Mus musculus Znf431 – Zinc finger protein 431

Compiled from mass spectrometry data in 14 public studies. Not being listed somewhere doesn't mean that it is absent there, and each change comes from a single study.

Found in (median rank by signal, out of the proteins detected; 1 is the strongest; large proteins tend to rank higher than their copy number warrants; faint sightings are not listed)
- embryonic stem cells; #2400 of 6400 (5 studies, 740 to 4900)
- retina; #2800 of 5900 (2 studies, 1900 to 3800)
- Th17 cells; #3700 of 6000 (1 study)
- CD4+ T cells; #4500 of 7100 (1 study)

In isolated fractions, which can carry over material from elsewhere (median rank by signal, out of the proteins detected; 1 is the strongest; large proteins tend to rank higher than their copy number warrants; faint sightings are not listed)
- embryonic stem cells, mitotic chromosomes; #580 of 3100 (1 study)

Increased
- activated vs naive — primary B cells from mouse lymph nodes — 3.2× (n=3)
- CD3/CD28 activation for 24 h vs non-stimulated, empty vector — primary CD4+ T cells from mice transduced with an empty vector — 1.6× (n=4)
- CYLD-deficient vs wild-type, day 4 of reprogramming — mouse embryonic fibroblasts and early iPSC colonies during reprogramming with Yamanaka factors — 1.9× (n=3)
- day 3 vs day 0 of reprogramming, CYLD-deficient — mouse embryonic fibroblasts and early iPSC colonies during reprogramming with Yamanaka factors — 2× (n=3)
- 6-AN/Cys@ZIF-8 (24 h) vs untreated — mouse Hepa1-6 hepatoma cells — 2× (n=4)
- cold (5 °C) vs thermoneutral (30 °C), 3 weeks — subcutaneous white adipose tissue of male C57BL/6J mice — 3.9× (n=5)

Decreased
- Myc knockout vs control — splenic follicular B cells from mice, sorted and activated in culture with anti-IgM and IL-4 for 24 h — quantified only in Control (n=3)